**ND-24, NADH dehydrogenase (Ubiquinone) 24 kDa subunit, isoform A in Drosophila melanogaster [Q9VX36]**

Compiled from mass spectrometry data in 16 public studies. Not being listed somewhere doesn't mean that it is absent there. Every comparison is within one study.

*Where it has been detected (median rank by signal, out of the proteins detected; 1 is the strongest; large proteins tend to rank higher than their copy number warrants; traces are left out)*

- flight muscle | #140 of 2200 (1 study)
- whole body | #230 of 4300 (2 studies, 110 to 350)
- head | #440 of 5300 (3 studies, 220 to 580)
- prepupa | #660 of 6900 (1 study)
- testis | #620 of 5700 (1 study)
- larva | #600 of 5100 (2 studies, 280 to 920)
- midgut | #720 of 1400 (3 studies, 680 to 920)
- embryo | #1000 of 1600 (1 study)
- S2R+ cells | #2500 of 4200 (1 study)

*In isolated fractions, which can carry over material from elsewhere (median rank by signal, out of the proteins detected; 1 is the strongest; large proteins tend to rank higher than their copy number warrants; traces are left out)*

- brain, mitochondria | #360 of 2000 (1 study)
- L2-4 cells, final pellet | #930 of 3300 (1 study)

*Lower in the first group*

- fat body of third instar Drosophila melanogaster larvae | POLγ exonuclease-deficient mtDNA mutator vs tamas wild-type control | 2× (n=4)
- indirect flight muscles of adult Drosophila melanogaster | salm knockdown vs wild type | 2.1× (n=2)
- whole third instar Drosophila melanogaster larvae | POLγ exonuclease-deficient mtDNA mutator vs tamas wild-type control | 2.9× (n=4)
- midguts of w1118 Drosophila melanogaster animals | 0 h RPF vs -4 h RPF | 1.7× (n=4)

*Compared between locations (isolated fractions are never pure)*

- Drosophila melanogaster | jump muscle vs flight muscle | 5.8× lower (n=2)